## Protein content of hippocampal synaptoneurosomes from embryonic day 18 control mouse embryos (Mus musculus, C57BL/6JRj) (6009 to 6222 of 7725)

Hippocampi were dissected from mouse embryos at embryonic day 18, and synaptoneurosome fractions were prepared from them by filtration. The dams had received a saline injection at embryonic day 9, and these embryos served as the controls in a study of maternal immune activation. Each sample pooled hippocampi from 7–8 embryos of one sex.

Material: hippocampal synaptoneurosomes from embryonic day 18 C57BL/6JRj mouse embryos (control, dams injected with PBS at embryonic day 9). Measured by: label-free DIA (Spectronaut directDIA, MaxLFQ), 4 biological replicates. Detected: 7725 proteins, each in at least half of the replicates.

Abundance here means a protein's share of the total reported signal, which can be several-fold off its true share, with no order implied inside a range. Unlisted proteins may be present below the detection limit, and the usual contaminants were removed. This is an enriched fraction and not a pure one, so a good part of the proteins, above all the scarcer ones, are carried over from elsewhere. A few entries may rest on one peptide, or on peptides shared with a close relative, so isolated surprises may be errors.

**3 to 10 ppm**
ATP-binding cassette sub-family A member 7 (Abca7) [Q91V24]: usual location: cell membrane and Golgi; Apoptotic chromatin condensation inducer in the nucleus (Acin1) [Q9JIX8]: usual location: nucleus and nucleoplasm; Activin receptor type-2B (Acvr2b) [P27040]: usual location: cell membrane; Disintegrin and metalloproteinase domain-containing protein 11 (Adam11) [Q9R1V4]: usual location: presynaptic cell membrane and perikaryon; Disintegrin and metalloproteinase domain-containing protein 19 (Adam19) [O35674]: usual location: membrane; Allograft inflammatory factor 1-like (Aif1l) [Q9EQX4]: usual location: cytoplasm and cytoskeleton; A-kinase anchor protein 8 (Akap8) [Q9DBR0]: usual location: nucleus and nucleolus; Dol-P-Man:Man(7)GlcNAc(2)-PP-Dol alpha-1,6-mannosyltransferase (Alg12) [Q8VDB2]: usual location: endoplasmic reticulum; APC membrane recruitment protein 3 (Amer3) [Q6NS69]: usual location: cell membrane; Anaphase-promoting complex subunit 10 (Anapc10) [Q8K2H6]; Anaphase-promoting complex subunit 13 (Anapc13) [Q8R034]: usual location: nucleus; tRNA endonuclease ANKZF1 (Ankzf1) [Q80UU1]: usual location: cytoplasm; Aprataxin (Aptx) [Q7TQC5]: usual location: nucleus and nucleoplasm; Aryl hydrocarbon receptor nuclear translocator 2 (Arnt2) [Q61324]: usual location: nucleus; Transcriptional regulator ATRX (Atrx) [Q61687]: usual location: nucleus and chromosome; Autism susceptibility gene 2 protein homolog (Auts2) [A0A087WPF7]: usual location: nucleus and cytoplasm; BBSome complex member BBS7 (Bbs7) [Q8K2G4]: usual location: cell projection and cilium membrane; Protein PTHB1 (Bbs9) [Q811G0]: usual location: cell projection and cilium membrane; Basic immunoglobulin-like variable motif-containing protein (Bivm) [Q8CBX9]: usual location: cytoplasm and nucleus; Golgin-45 (Blzf1) [Q8R2X8]: usual location: Golgi; Bcl-2-related ovarian killer protein (Bok) [O35425]: usual location: mitochondrion and endoplasmic reticulum; Bisphosphoglycerate mutase (Bpgm) [P15327]; Bromodomain-containing protein 8 (Brd8) [Q8R3B7]: usual location: nucleus; Biotinidase (Btd) [Q8CIF4]: usual location: secreted and extracellular space; Voltage-dependent L-type calcium channel subunit beta-2 (Cacnb2) [Q8CC27]: usual location: cell membrane and sarcolemma; Cholecystokinin (Cck) [P09240]: usual location: secreted; Serine-rich coiled-coil domain-containing protein 1 (Ccser1) [Q8C0C4]; Serine/threonine-protein kinase MRCK gamma (Cdc42bpg) [Q80UW5]: usual location: cytoplasm; Cell adhesion molecule-related/down-regulated by oncogenes (Cdon) [Q32MD9]: usual location: cell membrane; Ceramide transfer protein (Cert1) [Q9EQG9]: usual location: cytoplasm and Golgi.
Cilia- and flagella-associated protein 36 (Cfap36) [Q8C6E0]: usual location: nucleus and cytoplasm; Charged multivesicular body protein 5 (Chmp5) [Q9D7S9]: usual location: cytoplasm and cytosol; Carbohydrate sulfotransferase 8 (Chst8) [Q8BQ86]: usual location: Golgi; Cytosolic iron-sulfur assembly component 2B (Ciao2b) [Q9D187]: usual location: nucleus and cytoplasm; COX assembly mitochondrial protein homolog (Cmc1) [Q9CPZ8]: usual location: mitochondrion; Cysteine sulfinic acid decarboxylase (Csad) [Q9DBE0]; Cysteine and glycine-rich protein 1 (Csrp1) [P97315]: usual location: nucleus; Beta-catenin-like protein 1 (Ctnnbl1) [Q9CWL8]: usual location: nucleus; Cullin-9 (Cul9) [Q80TT8]: usual location: cytoplasm; D-2-hydroxyglutarate dehydrogenase, mitochondrial (D2hgdh) [Q8CIM3]: usual location: mitochondrion; mRNA-decapping enzyme 1A (Dcp1a) [Q91YD3]: usual location: cytoplasm and p-body; ATP-dependent RNA helicase DDX25 (Ddx25) [Q9QY15]: usual location: cytoplasm and nucleus; Sphingolipid delta(4)-desaturase DES1 (Degs1) [O09005]: usual location: mitochondrion and endoplasmic reticulum; DENN domain-containing protein 2A (Dennd2a) [Q8C4S8]: usual location: cytoplasm and cytoskeleton; Diacylglycerol kinase beta (Dgkb) [Q6NS52]: usual location: postsynaptic cell membrane and cell membrane; DnaJ homolog subfamily C member 18 (Dnajc18) [Q9CZJ9]: usual location: endoplasmic reticulum; Dual serine/threonine and tyrosine protein kinase (Dstyk) [Q6XUX1]: usual location: cytoplasm and cell membrane; Cytoplasmic dynein 2 light intermediate chain 1 (Dync2li1) [Q8K0T2]: usual location: cytoplasm and cell projection; E2F-associated phosphoprotein (Eapp) [Q5BU09]: usual location: cytoplasm and nucleus; Eukaryotic elongation factor 2 kinase (Eef2k) [O08796]; EF-hand calcium-binding domain-containing protein 14 (Efcab14) [Q8BGQ6]; Ephrin-A5 (Efna5) [O08543]: usual location: cell membrane and membrane; Eukaryotic translation initiation factor 4E type 2 (Eif4e2) [Q8BMB3]: usual location: cytoplasm and p-body; Very long chain fatty acid elongase 5 (Elovl5) [Q8BHI7]: usual location: endoplasmic reticulum and cell projection; Adropin (Enho) [Q8K1D8]: usual location: secreted; Enhancer of polycomb homolog 2 (Epc2) [Q8C0I4]: usual location: nucleus; Exosome complex component RRP4 (Exosc2) [Q8VBV3]: usual location: cytoplasm and nucleus; Exosome complex component RRP40 (Exosc3) [Q7TQK4]: usual location: cytoplasm and nucleus; Protein FAM118B (Fam118b) [Q8C569]: usual location: nucleus and cajal body; F-box/LRR-repeat protein 15 (Fbxl15) [Q91W61]: usual location: cytoplasm.
F-box/LRR-repeat protein 17 (Fbxl17) [Q9QZN1]: usual location: cytoplasm and nucleus; F-box/LRR-repeat protein 2 (Fbxl2) [Q8BH16]: usual location: membrane; F-box/LRR-repeat protein 4 (Fbxl4) [Q8BH70]: usual location: cytoplasm and nucleus; F-box/WD repeat-containing protein 8 (Fbxw8) [Q8BIA4]: usual location: cytoplasm and perinuclear region; IgG receptor FcRn large subunit p51 (Fcgrt) [Q61559]: usual location: cell membrane and endosome membrane; Ketosamine-3-kinase (Fn3krp) [Q8K274]; Formin-binding protein 1 (Fnbp1) [Q80TY0]: usual location: cytoplasm and cytoskeleton; Protein farnesyltransferase subunit beta (Fntb) [Q8K2I1]; FERM domain-containing protein 8 (Frmd8) [Q3UFK8]: usual location: cytoplasm and cytosol; Phospholemman (Fxyd1) [Q9Z239]: usual location: cell membrane and sarcolemma; ADP-ribosylation factor-binding protein GGA2 (Gga2) [Q6P5E6]: usual location: Golgi and endosome membrane; Glucose-induced degradation protein 8 homolog (Gid8) [Q9D7M1]: usual location: cytoplasm and nucleus; Alpha-galactosidase A (Gla) [P51569]: usual location: lysosome; GPN-loop GTPase 1 (Gpn1) [Q8VCE2]: usual location: cytoplasm and nucleus; Golgi pH regulator (Gpr89) [Q8BS95]: usual location: Golgi; 5-taurinomethyluridine-[tRNA] synthase subunit GTPB3, mitochondrial (Gtpbp3) [Q923K4]: usual location: mitochondrion; Glucoside xylosyltransferase 2 (Gxylt2) [Q810K9]: usual location: membrane; 2-hydroxyacyl-CoA lyase 1 (Hacl1) [Q9QXE0]: usual location: peroxisome; Potassium/sodium hyperpolarization-activated cyclic nucleotide-gated channel 1 (Hcn1) [O88704]: usual location: cell membrane; Histone deacetylase 5 (Hdac5) [Q9Z2V6]: usual location: nucleus and cytoplasm; Hephaestin (Heph) [Q9Z0Z4]: usual location: basolateral cell membrane; Hexokinase HKDC1 (Hkdc1) [Q91W97]: usual location: cytoplasm and mitochondrion; 3-hydroxy-3-methylglutaryl-CoA lyase, cytoplasmic (Hmgcll1) [Q8JZS7]: usual location: cytoplasm and cytosol; Protein Hook homolog 2 (Hook2) [Q7TMK6]: usual location: cytoplasm and cytoskeleton; Heparan-sulfate 6-O-sulfotransferase 2 (Hs6st2) [Q80UW0]: usual location: membrane; 5-hydroxytryptamine receptor 1A (Htr1a) [Q64264]: usual location: cell membrane and cell projection; Huntingtin-interacting protein K (Hypk) [Q9CR41]: usual location: nucleus and cytoplasm; Intraflagellar transport protein 74 homolog (Ift74) [Q8BKE9]: usual location: cell projection and cilium; Inhibitor of nuclear factor kappa-B kinase subunit beta (Ikbkb) [O88351]: usual location: cytoplasm and nucleus; Phosphatidylinositol 3,4,5-trisphosphate 5-phosphatase 2 (Inppl1) [Q6P549]: usual location: cytoplasm and cytosol.
Integrator complex subunit 5 (Ints5) [Q8CHT3]: usual location: nucleus and cytoplasm; Integrator complex subunit 7 (Ints7) [Q7TQK1]: usual location: nucleus and chromosome; Integrin alpha-9 (Itga9) [B8JK39]: usual location: membrane; BTB/POZ domain-containing adapter for CUL3-mediated RhoA degradation protein 1 (Kctd13) [Q8BGV7]: usual location: nucleus; Protein hinderin (Kiaa1328) [Q6NZK5]; Kelch-like protein 12 (Klhl12) [Q8BZM0]: usual location: cytoplasmic vesicle and copii-coated vesicle; Kininogen-1 (Kng1) [O08677]: usual location: secreted and extracellular space; Galectin-1 (Lgals1) [P16045]: usual location: secreted and extracellular space; Complex III assembly factor LYRM7 (Lyrm7) [Q9DA03]: usual location: mitochondrion; LYR motif-containing protein 9 (Lyrm9) [Q3UN90]; LysM and putative peptidoglycan-binding domain-containing protein 2 (Lysmd2) [Q9D7V2]; Leucine-zipper-like transcriptional regulator 1 (Lztr1) [Q9CQ33]: usual location: endomembrane system and recycling endosome; Calcium uniporter regulatory subunit MCUb, mitochondrial (Mcub) [Q810S1]: usual location: mitochondrion; Mediator of RNA polymerase II transcription subunit 18 (Med18) [Q9CZ82]: usual location: nucleus; Mid1-interacting protein 1 (Mid1ip1) [Q9CQ20]: usual location: nucleus and cytoplasm; Mortality factor 4-like protein 1 (Morf4l1) [P60762]: usual location: nucleus; rRNA methyltransferase 2, mitochondrial (Mrm2) [Q9CPY0]: usual location: mitochondrion; Phosphatidylinositol-3,5-bisphosphate 3-phosphatase MTMR14 (Mtmr14) [Q8VEL2]: usual location: cytoplasm; Microsomal triglyceride transfer protein large subunit (Mttp) [O08601]: usual location: endoplasmic reticulum and Golgi; Unconventional myosin-IXb (Myo9b) [Q9QY06]: usual location: cytoplasm and cell cortex; N-acetylated-alpha-linked acidic dipeptidase 2 (Naalad2) [Q9CZR2]: usual location: cell membrane; Nuclear receptor corepressor 1 (Ncor1) [Q60974]: usual location: nucleus; Negative elongation factor D (Nelfcd) [Q922L6]: usual location: nucleus; Neuropilin and tolloid-like protein 1 (Neto1) [Q8R4I7]: usual location: membrane and postsynaptic density membrane; NF-kappa-B inhibitor beta (Nfkbib) [Q60778]: usual location: cytoplasm and nucleus; Nuclear pore complex protein Nup85 (Nup85) [Q8R480]: usual location: nucleus and nuclear pore complex; Nuclear pore complex protein Nup98-Nup96 (Nup98) [Q6PFD9]: usual location: nucleus and nuclear pore complex; Optineurin (Optn) [Q8K3K8]: usual location: cytoplasm and perinuclear region; Protein orai-2 (Orai2) [Q8BH10]: usual location: cell membrane; Osteopetrosis-associated transmembrane protein 1 (Ostm1) [Q8BGT0]: usual location: lysosome.
Poly(rC)-binding protein 3 (Pcbp3) [P57722]: usual location: cytoplasm; Protocadherin alpha-9 (Pcdha9) [Q91Y11]: usual location: cell membrane; Pecanex-like protein 4 (Pcnx4) [Q3UVY5]: usual location: membrane; Podoplanin (Pdpn) [Q62011]: usual location: membrane and cell projection; Pyroglutamyl-peptidase 1 (Pgpep1) [Q9ESW8]: usual location: cytoplasm; Phosphatase and actin regulator 3 (Phactr3) [Q8BYK5]: usual location: nucleus; PH domain leucine-rich repeat-containing protein phosphatase 1 (Phlpp1) [Q8CHE4]: usual location: cytoplasm and membrane; 5'-3' exonuclease PLD4 (Pld4) [Q8BG07]: usual location: endoplasmic reticulum and Golgi; Pleckstrin homology domain-containing family O member 2 (Plekho2) [Q8K124]; Plexin-B3 (Plxnb3) [Q9QY40]: usual location: cell membrane; Pinin (Pnn) [O35691]: usual location: nucleus and cell junction; RNA-binding protein PNO1 (Pno1) [Q9CPS7]: usual location: nucleus and nucleolus; DNA polymerase delta subunit 3 (Pold3) [Q9EQ28]: usual location: cytoplasm and nucleus; DNA-directed RNA polymerase II subunit RPB3 (Polr2c) [P97760]: usual location: nucleus; DNA-directed RNA polymerase II subunit RPB9 (Polr2i) [P60898]: usual location: nucleus and nucleolus; Pancreatic progenitor cell differentiation and proliferation factor (Ppdpf) [Q9CR37]; Peptidyl-prolyl cis-trans isomerase-like 4 (Ppil4) [Q9CXG3]: usual location: nucleus; E3 ubiquitin-protein ligase PPP1R11 (Ppp1r11) [Q8K1L5]; Protein phosphatase 1 regulatory subunit 37 (Ppp1r37) [Q8BKR5]; Serine/threonine-protein phosphatase 2A 55 kDa regulatory subunit B gamma isoform (Ppp2r2c) [Q8BG02]; 5'-AMP-activated protein kinase subunit beta-1 (Prkab1) [Q9R078]; Pre-mRNA-splicing factor 38B (Prpf38b) [Q80SY5]: usual location: nucleus; Transmembrane gamma-carboxyglutamic acid protein 3 (Prrg3) [Q6PAQ9]: usual location: membrane; Proteasome assembly chaperone 4 (Psmg4) [P0C7N9]; 6-pyruvoyl tetrahydrobiopterin synthase (Pts) [Q9R1Z7]; PX domain-containing protein kinase-like protein (Pxk) [Q8BX57]: usual location: cytoplasm and cell membrane; R3H domain-containing protein 2 (R3hdm2) [Q80TM6]: usual location: nucleus; Ras-related protein Rab-39A (Rab39a) [Q8BHD0]: usual location: cell membrane and cytoplasmic vesicle; Pre-mRNA-splicing factor RBM22 (Rbm22) [Q8BHS3]: usual location: nucleus and cytoplasm; Transcription factor RFX3 (Rfx3) [P48381]: usual location: nucleus.
Regulator of G-protein signaling 6 (Rgs6) [Q9Z2H2]: usual location: cytoplasm and cytosol; Rho family-interacting cell polarization regulator 2 (Ripor2) [Q80U16]: usual location: cytoplasm and cytoskeleton; Arginine/serine-rich coiled-coil protein 2 (Rsrc2) [A2RTL5]; AP-4 complex accessory subunit RUSC2 (Rusc2) [Q80U22]: usual location: cytoplasm and cytosol; Tyrosine-protein kinase RYK (Ryk) [Q01887]: usual location: membrane and nucleus; Deoxynucleoside triphosphate triphosphohydrolase SAMHD1 (Samhd1) [Q60710]: usual location: nucleus and chromosome; Suppressor APC domain-containing protein 2 (Sapcd2) [Q9D818]: usual location: cytoplasm and nucleus; Protein strawberry notch homolog 1 (Sbno1) [Q689Z5]: usual location: nucleus; Scavenger receptor class A member 3 (Scara3) [Q8C850]: usual location: endoplasmic reticulum and Golgi; Retinoid-inducible serine carboxypeptidase (Scpep1) [Q920A5]: usual location: secreted; Selenoprotein H (Selenoh) [Q3UQA7]; E3 ubiquitin-protein ligase SH3RF3 (Sh3rf3) [Q8C120]; SH3 domain-containing YSC84-like protein 1 (Sh3yl1) [O08641]; Solute carrier family 12 member 6 (Slc12a6) [Q924N4]: usual location: cell membrane and basolateral cell membrane; Excitatory amino acid transporter 3 (Slc1a1) [P51906]: usual location: cell membrane and apical cell membrane; Solute carrier family 25 member 35 (Slc25a35) [Q5SWT3]: usual location: mitochondrion; Sodium/hydrogen exchanger 8 (Slc9a8) [Q8R4D1]: usual location: Golgi and endosome; Survival of motor neuron-related-splicing factor 30 (Smndc1) [Q8BGT7]: usual location: nucleus and cajal body; Spartin (Spart) [Q8R1X6]: usual location: cytoplasm and midbody; Spindle and centriole-associated protein 1 (Spice1) [Q8C804]: usual location: cytoplasm and cytoskeleton; Signal peptide peptidase-like 2A (Sppl2a) [Q9JJF9]: usual location: late endosome membrane and lysosome; Sprouty-related, EVH1 domain-containing protein 1 (Spred1) [Q924S8]: usual location: cell membrane and membrane; Polyprenal reductase (Srd5a3) [Q9WUP4]: usual location: endoplasmic reticulum; Signal transducer and activator of transcription 3 (Stat3) [P42227]: usual location: cytoplasm and nucleus; STE20-related kinase adapter protein beta (Stradb) [Q8K4T3]: usual location: nucleus and cytoplasm; Transcription factor SPT20 homolog (Supt20h) [Q7TT00]; Serine/threonine-protein kinase TBK1 (Tbk1) [Q9WUN2]: usual location: cytoplasm; TATA-box-binding protein (Tbp) [P29037]: usual location: nucleus; T-box brain protein 1 (Tbr1) [Q64336]: usual location: nucleus; TRPM8 channel-associated factor 2 (Tcaf2) [Q921K8]: usual location: cell membrane.
Transcription elongation regulator 1-like protein (Tcerg1l) [Q3B807]; Tectonic-2 (Tctn2) [Q2MV57]: usual location: membrane and cytoplasm; Tyrosyl-DNA phosphodiesterase 1 (Tdp1) [Q8BJ37]: usual location: nucleus and cytoplasm; THO complex subunit 1 (Thoc1) [Q8R3N6]: usual location: nucleus and nucleoplasm; THO complex subunit 7 homolog (Thoc7) [Q7TMY4]: usual location: cytoplasm and nucleus; Thyroid hormone receptor alpha (Thra) [P63058]: usual location: nucleus and cytoplasm; Tigger transposable element-derived protein 2 (Tigd2) [Q0VBL1]: usual location: nucleus; Transmembrane protein 62 (Tmem62) [Q8BXJ9]: usual location: membrane; Apoptosis-stimulating of p53 protein 2 (Tp53bp2) [Q8CG79]: usual location: cytoplasm and perinuclear region; EKC/KEOPS complex subunit Tprkb (Tprkb) [Q8QZZ7]: usual location: cytoplasm and cytosol; E3 ubiquitin-protein ligase TRIM13 (Trim13) [Q9CYB0]: usual location: endoplasmic reticulum; Tetraspanin-2 (Tspan2) [Q922J6]: usual location: membrane; Translocator protein (Tspo) [P50637]: usual location: mitochondrion and membrane; U5 small nuclear ribonucleoprotein TSSC4 (Tssc4) [Q9JHE7]: usual location: nucleus and cytoplasm; Tubulin--tyrosine ligase (Ttl) [P38585]; Thioredoxin-like protein 4A (Txnl4a) [P83877]: usual location: nucleus; Ubiquitin-conjugating enzyme E2 G2 (Ube2g2) [P60605]: usual location: endoplasmic reticulum and lipid droplet; Protein unc-13 homolog B (Unc13b) [Q9Z1N9]: usual location: cytoplasm and membrane; Unconventional prefoldin RPB5 interactor (Uri1) [Q3TLD5]: usual location: nucleus and cytoplasm; Upstream stimulatory factor 1 (Usf1) [Q61069]: usual location: nucleus; rRNA-processing protein UTP23 homolog (Utp23) [Q9CX11]: usual location: nucleus and nucleolus; UV radiation resistance-associated protein (Uvrag) [Q8K245]: usual location: late endosome and lysosome; Vang-like protein 1 (Vangl1) [Q80Z96]: usual location: cell membrane; von Hippel-Lindau disease tumor suppressor (Vhl) [P40338]: usual location: cytoplasm and cell membrane; Vitronectin (Vtn) [P29788]: usual location: secreted and extracellular space; Protein WWC2 (Wwc2) [Q6NXJ0]: usual location: cytoplasm and cytosol; Endoplasmic reticulum membrane adapter protein XK (Xk) [Q9QXY7]: usual location: endoplasmic reticulum; Zinc finger and BTB domain-containing protein 20 (Zbtb20) [Q8K0L9]: usual location: nucleus; Zinc finger FYVE domain-containing protein 21 (Zfyve21) [Q8VCM3]: usual location: cell junction and focal adhesion; Zinc finger matrin-type protein 2 (Zmat2) [Q9CPW7]: usual location: nucleus.
DBIRD complex subunit ZNF326 (Znf326) [O88291]: usual location: nucleus; Zinc finger protein 608 (Znf608) [Q56A10]; Zinc finger protein 652 (Znf652) [Q5DU09]: usual location: nucleus; NFX1-type zinc finger-containing protein 1 (Znfx1) [Q8R151]: usual location: mitochondrion and cytoplasm.